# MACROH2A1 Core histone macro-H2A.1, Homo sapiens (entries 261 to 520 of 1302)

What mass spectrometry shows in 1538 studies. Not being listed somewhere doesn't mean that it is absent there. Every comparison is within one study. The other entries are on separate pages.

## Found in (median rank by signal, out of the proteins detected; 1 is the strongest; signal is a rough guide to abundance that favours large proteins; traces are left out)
- DKFZ-BT66 cells; no. 300 of 5700 (1 study)
- low-density neutrophils; no. 220 of 3200 (1 study)
- ACH-3P cells; no. 200 of 2600 (1 study)
- iris; no. 210 of 2800 (1 study)
- SK-MEL-147 cells; no. 350 of 8000 (1 study)
- MDA-MB-435 cells; no. 180 of 2000 (1 study)
- HMC3 cells; no. 360 of 8100 (2 studies, 210 to 510)
- organotypic epidermis; no. 330 of 6700 (1 study)
- CD8+ T cells; no. 180 of 2100 (5 studies, 35 to 1100)
- thyroid gland; no. 260 of 4000 (3 studies, 63 to 380)
- Mono-Mac-6 cells; no. 310 of 6000 (1 study)
- medulloblastoma; no. 360 of 7700 (2 studies, 53 to 660)
- skin organoid epidermis; no. 340 of 7100 (1 study)
- cultured cancer cells; no. 370 of 8300 (1 study)
- 1321N1 cells; no. 420 of 11000 (1 study)
- SNU-C5 cells (Homo sapiens with Escherichia coli); no. 390 of 9100 (1 study)
- SeAx cells; no. 240 of 3500 (1 study)
- CHLA-266 cells; no. 220 of 2700 (1 study)
- SW620 cells; no. 290 of 5000 (6 studies, 220 to 2900)
- TIG-3 cells; no. 340 of 6700 (1 study)
- testis; no. 260 of 3900 (2 studies, 190 to 320)
- mature monocyte-derived dendritic cells; no. 250 of 3800 (1 study)
- pancreas; no. 250 of 3600 (6 studies, 39 to 490)
- activated CD4+ T cells; no. 240 of 3400 (1 study)
- cervical squamous cell carcinoma cells; no. 330 of 6300 (1 study)
- ES-2 cells; no. 290 of 4800 (1 study)
- 293T cells; no. 300 of 5400 (2 studies, 230 to 380)
- lung tumor; no. 290 of 4700 (5 studies, 110 to 2400)
- vertebra; no. 320 of 5700 (1 study)
- pancreatic tumor epithelium; no. 240 of 3200 (1 study)
- Caco-2 cells (Homo sapiens with Severe acute respiratory syndrome coronavirus 2); no. 300 of 5100 (4 studies, 220 to 370)
- MKL-1 cells (Homo sapiens with Merkel cell polyomavirus); no. 260 of 3900 (1 study)
- iPSC-derived myoblasts; no. 320 of 5700 (1 study)
- pancreatic ductal adenocarcinoma xenograft (Homo sapiens with Mus musculus); no. 220 of 2800 (1 study)
- MCF7 cells; no. 280 of 4200 (33 studies, middle half 200 to 450)
- SU.86.86 cells; no. 380 of 7900 (1 study)
- subplate; no. 120 of 830 (1 study)
- synovial membrane; no. 350 of 7000 (1 study)
- OMM2.5 cells; no. 250 of 3400 (1 study)
- neuroblastoma cells; no. 220 of 2700 (2 studies, 140 to 310)
- HepG2 cells; no. 340 of 6200 (19 studies, middle half 260 to 550)
- A549-ACE2 cells (Homo sapiens with Severe acute respiratory syndrome-related coronavirus); no. 320 of 5700 (1 study)
- KARPAS-45 cells; no. 250 of 3400 (1 study)
- HAP1 cells; no. 360 of 7000 (12 studies, middle half 220 to 530)
- skull bone marrow; no. 280 of 4300 (1 study)
- SK-MEL-28 cells; no. 360 of 7000 (2 studies, 290 to 430)
- NUGC cells; no. 200 of 2200 (1 study)
- ALL-SIL cells; no. 250 of 3300 (1 study)
- iPSC-derived astrocytes (Homo sapiens with JC polyomavirus); no. 380 of 7600 (1 study)
- NCI-H929 cells; no. 400 of 8500 (1 study)
- SUP-T1 cells; no. 230 of 2700 (2 studies, 220 to 240)
- dorsal subventricular zone; no. 120 of 770 (1 study)
- OVCAR-3 cells; no. 380 of 7300 (3 studies, 110 to 470)
- Huh7 cells (Homo sapiens with Severe acute respiratory syndrome coronavirus 2); no. 340 of 5900 (2 studies, 190 to 490)
- HPB-ALL cells; no. 250 of 3200 (1 study)
- T cells; no. 270 of 3700 (5 studies, 180 to 810)
- breast; no. 210 of 2300 (6 studies, 94 to 710)
- stem cell-derived cerebral organoids; no. 330 of 5600 (1 study)
- pericytes; no. 360 of 6500 (1 study)
- GAMG cells; no. 370 of 7000 (2 studies, 370 to 380)
- tonsil; no. 270 of 3600 (2 studies, 240 to 300)
- TEX cells; no. 370 of 6800 (1 study)
- LNCaP-abl cells; no. 190 of 1900 (1 study)
- LS180 cells; no. 470 of 11000 (1 study)
- A549 cells (Homo sapiens with Influenza A virus); no. 380 of 7100 (4 studies, 190 to 930)
- SK-N-SH cells; no. 260 of 3300 (1 study)
- NB4 cells; no. 320 of 4900 (2 studies, 150 to 480)
- GP2d cells; no. 360 of 6200 (1 study)
- astrocytes (Homo sapiens with Human immunodeficiency virus 1 with Severe acute respiratory syndrome coronavirus 2); no. 340 of 5600 (1 study)
- UMRC-2 cells; no. 230 of 2400 (1 study)
- kidney tubular epithelial cells; no. 440 of 9200 (1 study)
- A375 cells; no. 350 of 5900 (14 studies, middle half 250 to 540)
- U-937 cells; no. 330 of 4900 (7 studies, 230 to 820)
- SK-MEL-239 cells; no. 320 of 4700 (1 study)
- HFF-1 cells (Homo sapiens with Human betaherpesvirus 5); no. 340 of 5100 (1 study)
- NLF cells; no. 280 of 3600 (1 study)
- iPSC-derived endothelial cells; no. 390 of 6700 (1 study)
- prostate tumor xenograft; no. 180 of 1500 (1 study)
- prostate tumor orthograft (Homo sapiens with Mus musculus); no. 260 of 3000 (1 study)
- intestinal epithelial cell monolayers; no. 350 of 5500 (1 study)
- Huh7 cells; no. 390 of 6900 (13 studies, middle half 380 to 520)
- liver sinusoidal endothelial cells; no. 390 of 6800 (1 study)
- KYSE-270 cells; no. 430 of 8300 (1 study)
- HEK293T cells; no. 340 of 5300 (40 studies, middle half 210 to 510)
- HUVEC-CS cells; no. 370 of 5900 (1 study)
- macrophages; no. 290 of 3600 (2 studies, 170 to 410)
- amnion; no. 220 of 2100 (1 study)
- cancer cell lines; no. 400 of 6900 (2 studies, 270 to 530)
- LUHMES cells; no. 330 of 4700 (2 studies, 250 to 410)
- DLD-1 cells; no. 300 of 3800 (9 studies, middle half 240 to 400)
- urinary bladder; no. 270 of 3100 (2 studies, 240 to 300)
- jejunal enteroids; no. 400 of 6700 (1 study)
- monocyte-derived mature dendritic cells; no. 300 of 3900 (1 study)
- oral squamous cell carcinoma tissue; no. 200 of 1700 (1 study)
- cardiac organoids; no. 360 of 5200 (2 studies, 150 to 560)
- RKO cells; no. 360 of 5200 (9 studies, middle half 300 to 490)
- pancreatic β-like cell spheroids; no. 240 of 2400 (1 study)
- jejunal enterocytes; no. 390 of 6200 (1 study)
- hCMEC/D3 cells; no. 370 of 5500 (2 studies, 200 to 540)
- iPSC-derived cortical neurons; no. 370 of 5500 (2 studies, 100 to 640)
- OCI-AML3 cells; no. 320 of 4100 (3 studies, 240 to 930)
- BT-474 cells; no. 380 of 5800 (4 studies, 170 to 1300)
- lung microvascular endothelial cells; no. 340 of 4600 (1 study)
- SD-1 cells; no. 380 of 5700 (1 study)
- epidermis; no. 190 of 1400 (4 studies, 63 to 410)
- MCF7 and T47D cells; no. 440 of 7400 (1 study)
- pancreatic tumor; no. 360 of 5100 (4 studies, 310 to 480)
- honeycomb cyst airway; no. 300 of 3500 (1 study)
- SNU-C5 cells; no. 450 of 8000 (1 study)
- colon; no. 340 of 4300 (9 studies, middle half 270 to 390)
- Burkitt lymphoma tumor; no. 360 of 4900 (1 study)
- C-28/I2 cells; no. 320 of 3800 (1 study)
- midbrain organoids; no. 340 of 4400 (2 studies, 160 to 530)
- bone marrow-derived mesenchymal stromal cells; no. 130 of 650 (1 study)
- SK-N-SH cells (Homo sapiens with Japanese encephalitis virus); no. 290 of 3200 (1 study)
- A549-ACE2 cells; no. 390 of 5700 (3 studies, 330 to 3500)
- granulosa cells; no. 330 of 4000 (4 studies, 210 to 380)
- MV4-11 cells; no. 410 of 6300 (6 studies, 85 to 1100)
- high-grade glioma; no. 310 of 3500 (2 studies, 200 to 420)
- MDA-MB-468 cells; no. 390 of 5600 (5 studies, 280 to 670)
- neuroepithelial stem cells; no. 300 of 3200 (1 study)
- valve interstitial cells; no. 460 of 7600 (1 study)
- hepatic stellate cells; no. 420 of 6400 (1 study)
- MKN cells; no. 250 of 2200 (1 study)
- SK-OV-3 cells; no. 350 of 4400 (4 studies, 270 to 730)
- bronchial epithelial cells; no. 320 of 3700 (3 studies, 180 to 500)
- placenta; no. 240 of 2000 (2 studies, 200 to 270)
- EGI-1 cells; no. 410 of 5800 (1 study)
- trigeminal ganglion; no. 260 of 2300 (1 study)
- luminal progenitor cells; no. 410 of 5800 (1 study)
- A549-ACE2 cells (Homo sapiens with Severe acute respiratory syndrome coronavirus 2); no. 410 of 5700 (3 studies, 330 to 3700)
- SW480 cells; no. 440 of 6500 (9 studies, middle half 300 to 500)
- A549 cells; no. 430 of 6200 (30 studies, middle half 370 to 600)
- OCI cells; no. 290 of 2900 (1 study)
- astrocytes (Homo sapiens with Severe acute respiratory syndrome coronavirus 2); no. 410 of 5600 (1 study)
- retinal pigment epithelium; no. 460 of 7100 (1 study)
- iPSC-derived neural stem cells (Homo sapiens with Zika virus); no. 210 of 1500 (1 study)
- kidney; no. 300 of 3000 (7 studies, 260 to 720)
- HMy2.C1R cells; no. 480 of 7700 (1 study)
- MOLM-13 cells; no. 390 of 4800 (4 studies, 130 to 710)
- HGEK-16 gingival keratinocytes (Homo sapiens with Aggregatibacter actinomycetemcomitans); no. 320 of 3300 (1 study)
- spinal cord; no. 160 of 820 (1 study)
- hair shaft; no. 120 of 440 (3 studies, 65 to 140)
- QH cells; no. 330 of 3500 (1 study)
- OE33 cells; no. 380 of 4600 (2 studies, 250 to 500)
- AsPC-1 cells; no. 350 of 4000 (3 studies, 320 to 930)
- MM6 cells; no. 430 of 5900 (1 study)
- aortic smooth muscle cells; no. 410 of 5300 (1 study)
- H1944 cells; no. 290 of 2700 (1 study)
- vestibular schwannoma; no. 130 of 530 (1 study)
- HT-1080 cells; no. 400 of 5000 (5 studies, 310 to 500)
- SK-N-SH cells (Homo sapiens with West Nile virus); no. 320 of 3200 (1 study)
- MDA-MB-231 cells; no. 370 of 4100 (36 studies, middle half 250 to 490)
- MelJuSo cells; no. 410 of 5000 (2 studies, 260 to 550)
- MOLT-4 cells; no. 430 of 5600 (2 studies, 170 to 690)
- A549 cells (Homo sapiens with Severe acute respiratory syndrome coronavirus 2); no. 370 of 4100 (4 studies, 320 to 500)
- OCI-AML2 cells; no. 420 of 5200 (2 studies, 190 to 640)
- BLM cells; no. 510 of 7700 (1 study)
- lung; no. 320 of 3100 (11 studies, middle half 220 to 530)
- 451Lu cells; no. 370 of 4000 (1 study)
- UPMD2 cells; no. 330 of 3200 (1 study)
- A431/CCKBR cells; no. 350 of 3500 (1 study)
- RPMI-8226 cells; no. 410 of 4900 (3 studies, 260 to 540)
- BEAS-2B cells; no. 300 of 2500 (3 studies, 260 to 1100)
- OCI-Ly1 cells; no. 540 of 7900 (1 study)
- UPMM3 cells; no. 340 of 3200 (1 study)
- DKFZ-BT40 cells; no. 450 of 5600 (1 study)
- synovial fibroblasts; no. 470 of 6000 (1 study)
- embryonic stem cells; no. 520 of 7200 (5 studies, 260 to 1200)
- HGEK-16 gingival keratinocytes (Homo sapiens with Aggregatibacter aphrophilus with Aggregatibacter actinomycetemcomitans); no. 350 of 3300 (1 study)
- transplanted colon organoids; no. 420 of 4700 (1 study)
- jejunal mucosa; no. 490 of 6400 (1 study)
- meningioma; no. 240 of 1600 (2 studies, 130 to 360)
- SCC-25 cells; no. 350 of 3300 (1 study)
- induced pluripotent stem cells; no. 520 of 7300 (18 studies, middle half 350 to 820)
- small airway; no. 320 of 2600 (1 study)
- drain fluid; no. 240 of 1500 (1 study)
- LPS141 cells; no. 560 of 8200 (1 study)
- esophagus; no. 320 of 2800 (6 studies, 73 to 730)
- HUVEC; no. 490 of 6300 (6 studies, 220 to 700)
- HL-60 cells; no. 420 of 4600 (6 studies, 290 to 550)
- BT40 cells; no. 420 of 4600 (1 study)
- monocyte-derived mature dendritic cells (Homo sapiens with Human alphaherpesvirus 2); no. 390 of 3900 (1 study)
- HGEK-16 gingival keratinocytes (Homo sapiens with Aggregatibacter aphrophilus); no. 360 of 3300 (1 study)
- A673 cells; no. 480 of 5900 (2 studies, 440 to 520)
- MDA-MB-231-LM2 cells; no. 470 of 5600 (1 study)
- LS174T cells; no. 430 of 4700 (2 studies, 420 to 440)
- HCC38 cells; no. 200 of 960 (1 study)
- ileum; no. 380 of 3500 (1 study)
- Huh7 xenograft tumor (Homo sapiens with Mus musculus); no. 420 of 4400 (1 study)
- MEL202 R625G-DEG cells; no. 570 of 7900 (1 study)
- A549 cells (Homo sapiens with Human adenovirus C serotype 5); no. 480 of 5600 (1 study)
- right atrial appendage; no. 400 of 3900 (1 study)
- MFM223 and MDA-MB-231 cells; no. 530 of 6900 (1 study)
- LP-1 cells; no. 580 of 8100 (1 study)
- K562 cells; no. 500 of 6000 (20 studies, middle half 360 to 760)
- pancreatic ductal adenocarcinoma cells; no. 240 of 1400 (1 study)
- sputum; no. 280 of 1800 (3 studies, 170 to 540)
- Ramos cells; no. 420 of 4300 (4 studies, 220 to 1100)
- urothelial tumoroids; no. 400 of 3800 (1 study)
- glomeruli; no. 260 of 1600 (3 studies, 92 to 270)
- HGEK-16 gingival keratinocytes; no. 360 of 3100 (1 study)
- Panc-1 cells; no. 480 of 5600 (8 studies, middle half 390 to 620)
- melanoma; no. 510 of 6100 (2 studies, 450 to 560)
- HFE cells; no. 270 of 1700 (1 study)
- H1975 cells; no. 360 of 3000 (1 study)
- A431 cells; no. 510 of 6200 (4 studies, 260 to 780)
- bone marrow mesenchymal stromal cells; no. 460 of 4800 (2 studies, 400 to 510)
- hippocampal graft (Homo sapiens with Mus musculus); no. 580 of 7600 (1 study)
- adrenal gland; no. 520 of 6300 (3 studies, 270 to 1100)
- esophageal epithelium; no. 330 of 2500 (1 study)
- WM239A cells; no. 560 of 7200 (1 study)
- cancer-associated fibroblasts; no. 550 of 6700 (2 studies, 220 to 870)
- C1R cells; no. 320 of 2200 (1 study)
- NCH82 cells; no. 340 of 2600 (1 study)
- OVCAR-8 cells; no. 520 of 6000 (3 studies, 360 to 930)
- epithelium overlying fibroblastic foci; no. 340 of 2500 (1 study)
- fibroblasts; no. 510 of 5700 (6 studies, 96 to 1400)
- SK-BR-3 cells; no. 500 of 5600 (3 studies, 500 to 1600)
- dental pulp; no. 200 of 870 (1 study)
- mature monocyte-derived dendritic cells (Homo sapiens with human herpesvirus 2); no. 420 of 3800 (1 study)
- urothelial tumor cells; no. 410 of 3700 (1 study)
- HK-2 cells; no. 460 of 4600 (2 studies, 190 to 730)
- SK-HEP-1 cells; no. 410 of 3600 (1 study)
- HCT116 cells; no. 500 of 5400 (32 studies, middle half 400 to 680)
- AMO-1 cells; no. 430 of 3900 (2 studies, 330 to 520)
- NCI-H2030 cells; no. 550 of 6500 (2 studies, 460 to 640)
- pleura; no. 510 of 5500 (1 study)
- HaCaT cells; no. 330 of 2300 (10 studies, middle half 240 to 410)
- ERα-CALUX cells; no. 470 of 4700 (1 study)
- MIA PaCa-2 cells; no. 490 of 5100 (11 studies, middle half 350 to 760)
- kidney tubules; no. 480 of 5000 (1 study)
- SW48 cells; no. 400 of 3400 (1 study)
- dermal fibroblasts; no. 530 of 5800 (7 studies, 290 to 1500)
- SCC13 cells; no. 460 of 4400 (1 study)
- monocyte-derived mature dendritic cells (Homo sapiens with Human alphaherpesvirus 1); no. 440 of 3900 (1 study)
- brain; no. 480 of 4700 (5 studies, 370 to 1200)
- thoracic aorta; no. 580 of 6800 (1 study)
- ovarian clear cell carcinoma cells; no. 550 of 6100 (1 study)
- meibomian gland carcinoma cells; no. 430 of 3800 (1 study)
- colorectal tumor; no. 440 of 4000 (5 studies, 280 to 890)
- skin; no. 380 of 2900 (13 studies, middle half 280 to 460)
- gingiva; no. 270 of 1400 (1 study)
- umbilical vein endothelial cells; no. 450 of 4100 (6 studies, 340 to 790)
- triple-negative breast cancer cells; no. 340 of 2300 (1 study)
- circulating osteoprogenitor cells; no. 380 of 2900 (1 study)
- myospheres; no. 350 of 2500 (1 study)
- alveolar type 2 epithelial cells; no. 360 of 2600 (1 study)
- trophoblast stem cells; no. 520 of 5200 (2 studies, 390 to 640)
- A1847 cells; no. 480 of 4400 (1 study)
- iPSC-derived skeletal muscle cells; no. 250 of 1200 (1 study)
- N/TERT keratinocytes; no. 500 of 4700 (1 study)
- breast lobules; no. 220 of 900 (1 study)
- podocytes; no. 390 of 2900 (1 study)
- bronchial epithelial cells (Homo sapiens with Severe acute respiratory syndrome-related coronavirus); no. 530 of 5400 (1 study)
- HCCLM3 cells; no. 550 of 5800 (1 study)
- kidney stone; no. 140 of 400 (1 study)
- WaGa cells (Homo sapiens with Merkel cell polyomavirus); no. 470 of 4200 (1 study)
- A549 cells (Homo sapiens with Influenza B virus); no. 530 of 5300 (1 study)
- nasal mucosa; no. 360 of 2400 (2 studies)